**Gallus gallus VAMP3, V-SNARE coiled-coil homology domain-containing protein**

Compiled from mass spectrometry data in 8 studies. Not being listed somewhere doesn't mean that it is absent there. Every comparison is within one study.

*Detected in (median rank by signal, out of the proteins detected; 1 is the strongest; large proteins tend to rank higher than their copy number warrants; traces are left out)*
- brain | rank 360 of 6300 (1 study)
- midbrain | rank 870 of 5800 (1 study)
- embryonic fibroblasts | rank 760 of 2300 (1 study)
- skeletal muscle | rank 550 of 1000 (1 study)
- liver | rank 1600 of 5300 (1 study)
- DT40 cells | rank 1800 of 5100 (2 studies, 1700 to 1800)
- chondrogenic micromass culture | rank 2100 of 5900 (1 study)

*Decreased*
- day 15 vs day 1 of chondrogenic culture, in chondrogenic micromass cultures from chicken embryonic limb bud chondroprogenitor cells: 3× (n=3)
- day 6 vs day 1 of chondrogenic culture, in chondrogenic micromass cultures from chicken embryonic limb bud chondroprogenitor cells: 5× (n=3)